== Gallus gallus FGG Fibrinogen C-terminal domain-containing protein [E1BV78] ==

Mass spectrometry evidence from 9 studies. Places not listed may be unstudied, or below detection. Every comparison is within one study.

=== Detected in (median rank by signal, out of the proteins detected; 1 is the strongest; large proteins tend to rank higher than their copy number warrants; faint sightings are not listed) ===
blood plasma; no. 6 of 410 (2 studies, 6 to 7)
egg yolk; no. 26 of 58 (1 study)
liver; no. 460 of 3300 (2 studies, 290 to 640)
bursa of Fabricius (Gallus gallus with Reticuloendotheliosis virus); no. 950 of 5600 (1 study)
brain; no. 1600 of 6300 (1 study)

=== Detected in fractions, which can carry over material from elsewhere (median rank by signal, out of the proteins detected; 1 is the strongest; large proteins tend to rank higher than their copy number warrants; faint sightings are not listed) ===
egg yolk, extracellular vesicles; no. 39 of 490 (1 study)

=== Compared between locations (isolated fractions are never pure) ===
migrasomes (collagen) vs cell body [Gallus gallus embryo cells]: 4.7-fold higher (n=3)
migrasomes (trypsin) vs cell body [Gallus gallus embryo cells]: 4.2-fold higher (n=2)